## Rasal3 RAS protein activator like-3, Mus musculus

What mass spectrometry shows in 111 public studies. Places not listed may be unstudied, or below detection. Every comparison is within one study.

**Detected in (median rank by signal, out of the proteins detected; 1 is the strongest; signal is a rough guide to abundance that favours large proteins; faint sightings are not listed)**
activated CD4+ T cells [no. 130 of 4600 (2 studies, 120 to 150)]
naive CD4+ T cells [no. 170 of 3500 (4 studies, 150 to 840)]
induced regulatory T cells [no. 190 of 3800 (1 study)]
T-cell blasts [no. 460 of 4100 (1 study)]
Th2 cells [no. 610 of 7200 (2 studies, 610 to 620)]
lymph node T cells [no. 670 of 7000 (1 study)]
cytotoxic T cells [no. 710 of 6600 (5 studies, 550 to 740)]
T cells [no. 920 of 6100 (3 studies, 400 to 1200)]
CD4+ T cells [no. 940 of 6100 (9 studies, middle half 520 to 1200)]
naive CD8+ T cells [no. 840 of 4700 (2 studies, 410 to 1300)]
Th17 cells [no. 860 of 4600 (2 studies, 290 to 1400)]
activated B cells [no. 1100 of 7800 (2 studies, 830 to 1400)]
B cells [no. 1100 of 6000 (3 studies, 740 to 2100)]
natural killer cells [no. 950 of 4600 (1 study)]
thymus [no. 1300 of 7800 (3 studies, 720 to 1700)]
γδT17 cells [no. 1100 of 6100 (1 study)]
CD8+ T cells [no. 1200 of 6600 (13 studies, middle half 840 to 1300)]
blood basophils [no. 1200 of 3700 (1 study)]
spleen B cells [no. 1600 of 5900 (2 studies, 1500 to 1700)]
blood progenitor cells [no. 2000 of 8300 (1 study)]
splenic CD4+ T cells [no. 900 of 1700 (1 study)]
lineage-negative bone marrow cells [no. 1500 of 4000 (1 study)]
AML cells [no. 1800 of 5600 (1 study)]
immortalized bone marrow-derived macrophages [no. 1600 of 3900 (2 studies, 910 to 2300)]
cancer-associated fibroblasts [no. 1900 of 5500 (1 study)]
spleen [no. 2300 of 7100 (8 studies, middle half 1900 to 2700)]
skeletal muscle [no. 1700 of 3800 (3 studies, 280 to 4900)]
Ba/F3 cells [no. 2000 of 5300 (2 studies, 1500 to 2500)]
immortalized macrophages [no. 1200 of 1900 (1 study)]
mast cells [no. 2300 of 6600 (1 study)]
activated T cells [no. 1300 of 2300 (1 study)]
activated splenocytes [no. 2000 of 5000 (1 study)]
bone marrow pro/pre-B cells [no. 2100 of 4200 (1 study)]
microglia [no. 2800 of 6700 (6 studies, 1900 to 4000)]
preMegE bone marrow progenitors [no. 2200 of 4200 (1 study)]
cultured microglia [no. 3000 of 7000 (1 study)]
bone marrow-derived macrophages [no. 3100 of 7100 (4 studies, 1800 to 4500)]
Hoxb8-derived neutrophils [no. 2300 of 3900 (1 study)]
fetal liver HSPCs [no. 2400 of 3800 (1 study)]
blood myeloid cells [no. 3000 of 6000 (1 study)]
bone marrow neutrophils [no. 2400 of 3800 (2 studies, 2300 to 2500)]
spinal cord macrophages [no. 3600 of 8400 (1 study)]
peritoneal exudate cells [no. 2800 of 4700 (1 study)]
peritoneal mast cells [no. 2900 of 4700 (1 study)]
bone marrow monocytes [no. 2800 of 4200 (1 study)]
lung [no. 4200 of 9700 (1 study)]
Hoxb8 progenitor cells [no. 3000 of 4800 (1 study)]
J774A.1 cells [no. 3400 of 5900 (1 study)]
Neuro-2a cells [no. 4200 of 7200 (2 studies, 3200 to 5300)]
BV-2 cells [no. 3900 of 6200 (3 studies, 1700 to 5300)]
bone marrow inflammatory monocytes [no. 4400 of 6700 (1 study)]
N9 microglia [no. 4400 of 6300 (1 study)]

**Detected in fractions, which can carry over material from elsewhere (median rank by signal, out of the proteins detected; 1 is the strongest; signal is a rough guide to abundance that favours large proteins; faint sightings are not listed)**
T-cell blasts, T-cell immunological synaptosomes [no. 120 of 3300 (1 study)]
T-cell blasts, exosomes [no. 250 of 3100 (1 study)]
cytotoxic T cells, extracellular vesicles [no. 230 of 1100 (2 studies, 160 to 300)]
induced regulatory T cells, cell surface [no. 480 of 2400 (1 study)]
bone marrow, membranes [no. 2000 of 8500 (1 study)]

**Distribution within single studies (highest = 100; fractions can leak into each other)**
thymus 100, spleen 35, lung 9
cultured microglia 100, microglia 48, BV-2 cells 20
septum 100, tectum 99, striatum 76, hippocampus 68, down to olfactory bulb 38

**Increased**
Compound 27 Elovl1 inhibitor (5 days) vs vehicle, in cytoplasmic fraction of bone marrow cells from INR leukemic mice co-cultured with bone marrow endothelial cells: 2× (n=3)
leukemia with heterozygous mutant IL7R vs control pro/pre-B cells, in sorted CD45-intermediate B220-intermediate IgM-negative pro- and pre-B cell precursors from bone marrow of mice: 1.5× (n=3)
leukemia with homozygous mutant IL7R vs control pro/pre-B cells, in sorted CD45-intermediate B220-intermediate IgM-negative pro- and pre-B cell precursors from bone marrow of mice: 1.6× (n=3)
NAE1 knockout vs wild type, in activated CD8+ T cells from mice: 2.3× (n=4)
Ant1 knockout vs wild type, in hearts of C57BL/6J mice: 1.9× (n=3)
day 4 neutrophils vs day 0 progenitors, control cells, in neutrophils differentiated from mouse Hoxb8 cells for 4 days vs mouse Hoxb8 cell-derived progenitors, before differentiation: 1.5× (n=3)
4 weeks vs 1 week of age, in spleen of C57BL/6J mice: 2.6× (n=10)

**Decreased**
anti-IgM (40 h) vs naive, in B cells purified from lymph nodes of adult C57BL/6 mice: 1.6× (n=3)
anti-IgM + anti-CD40 (40 h) vs naive, in B cells purified from lymph nodes of adult C57BL/6 mice: 1.7× (n=3)
quizartinib (24 h) vs untreated, in mouse Ba/F3 cells expressing FLT3-ITD with the insertion in the juxtamembrane domain: 2.3× (n=4)
CD3/CD28 activation for 24 h vs non-stimulated, empty vector, in primary CD4+ T cells from mice transduced with an empty vector: 1.8× (n=4)
CD3/CD28 activation for 48 h vs non-stimulated, empty vector, in primary CD4+ T cells from mice transduced with an empty vector: 1.7× (n=4)
Pam3CSK4 priming then transfected Kdo2-lipid A vs untreated, in immortalized bone-marrow-derived macrophages from mice: 2.4× (n=3)
Pam3CSK4 priming then transfected lipid IVa vs untreated, in immortalized bone-marrow-derived macrophages from mice: 4× (n=3)
Slc6a6 (TauT) knockout vs wild type, in Lin-negative leukemia stem cells sorted from spleens of leukemic mice: 1.6× (n=5)

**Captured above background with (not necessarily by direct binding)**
CD6-Strep-tag pull-down vs untagged wild-type control, both unstimulated, in Strep-Tactin pull-downs from long-term expanded primary CD4+ T cells of C57BL/6 mice: 4.3× (n=5)
CD6-Strep-tag pull-down vs untagged wild-type control, both stimulated 30 s with anti-CD3 and anti-CD4, in Strep-Tactin pull-downs from long-term expanded primary CD4+ T cells of C57BL/6 mice: 7.3× (n=11)
CD6-Strep-tag pull-down vs untagged wild-type control, both treated 300 s with pervanadate, in Strep-Tactin pull-downs from long-term expanded primary CD4+ T cells of C57BL/6 mice: 13× (n=9)
CD5-OST pull-down vs wild-type control pull-down, not stimulated, in Strep-Tactin pull-downs from short-term expanded primary CD4+ T cells of mice: 2.7× (n=3)
CD5-OST pull-down vs wild-type control pull-down, anti-CD3 and anti-CD4 stimulation for 30 s, in Strep-Tactin pull-downs from short-term expanded primary CD4+ T cells of mice: 12× (n=3)
CD5-OST pull-down vs wild-type control pull-down, anti-CD3 and anti-CD4 stimulation for 120 s, in Strep-Tactin pull-downs from short-term expanded primary CD4+ T cells of mice: 4.3× (n=3)
CD5-OST pull-down vs wild-type control pull-down, anti-CD3 and anti-CD4 stimulation for 300 s, in Strep-Tactin pull-downs from short-term expanded primary CD4+ T cells of mice: 6× (n=3)

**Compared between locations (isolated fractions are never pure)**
preCFU-E vs preMegE, both wild type, in Mus musculus: 2.4× lower (n=3)
TIS vs parental cell lysate, in Mus musculus T-cell blasts: 8.3× higher (n=3)
exosomes vs parental cell lysate, in Mus musculus T-cell blasts: 3.8× higher (n=3)
TIS vs parental cell lysate, in Mus musculus T-cell blasts: 16× higher (n=3)
exosomes vs parental cell lysate, in Mus musculus T-cell blasts: 2.5× higher (n=3)
thymus vs spleen, in Mus musculus: 2.5× higher (n=3)

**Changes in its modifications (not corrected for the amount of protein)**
S187 phosphorylation (Q8C2K5): quizartinib (24 h) vs untreated, in mouse Ba/F3 cells expressing FLT3-ITD with the insertion in the juxtamembrane domain: 6× lower (n=4)
S190 phosphorylation (Q8C2K5): quizartinib (24 h) vs untreated, in mouse Ba/F3 cells expressing FLT3-ITD with the insertion in the juxtamembrane domain: 5.3× lower (n=4)
S190 phosphorylation (Q8C2K5): quizartinib (24 h) vs untreated, in mouse Ba/F3 cells expressing FLT3-ITD with the insertion in the tyrosine kinase domain: 4.9× lower (n=4)
S252 phosphorylation (Q8C2K5): Ybx1 shRNA knockdown vs non-targeting shRNA, in mouse Ba/F3 pro-B cells expressing JAK2 V617F: 1.7× higher (n=4)
S256 phosphorylation (Q8C2K5): Ybx1 shRNA knockdown vs non-targeting shRNA, in mouse Ba/F3 pro-B cells expressing JAK2 V617F: 1.6× higher (n=4)
S256 phosphorylation (Q8C2K5): quizartinib (24 h) vs untreated, in mouse Ba/F3 cells expressing FLT3-ITD with the insertion in the juxtamembrane domain: 1.6× lower (n=4)
S259 phosphorylation (Q8C2K5): Ybx1 shRNA knockdown vs non-targeting shRNA, in mouse Ba/F3 pro-B cells expressing JAK2 V617F: 1.9× higher (n=4)
S259 phosphorylation (Q8C2K5): quizartinib (24 h) vs untreated, in mouse Ba/F3 cells expressing FLT3-ITD with the insertion in the juxtamembrane domain: 3.3× lower (n=4)
S74 phosphorylation (Q8C2K5): ruxolitinib and EPO vs EPO alone, wild-type JAK2, in mouse Ba/F3 pro-B cells expressing JAK2: 2.3× lower (n=4)
S845 phosphorylation (Q8C2K5): JAK2 V617F vs wild-type JAK2, both untreated, in mouse Ba/F3 pro-B cells expressing JAK2: 2.4× lower (n=4)
S845 phosphorylation (Q8C2K5): ruxolitinib and EPO vs EPO alone, wild-type JAK2, in mouse Ba/F3 pro-B cells expressing JAK2: 2.1× lower (n=4)
S845 phosphorylation (Q8C2K5): Ybx1 shRNA knockdown vs non-targeting shRNA, in mouse Ba/F3 pro-B cells expressing JAK2 V617F: 1.7× higher (n=4)
S845 phosphorylation (Q8C2K5): pilocarpine-induced status epilepticus vs mock treatment, both 24 h after, diazepam given to both, in hippocampus of adult male C57BL/6N mice: 1.7× higher (n=4)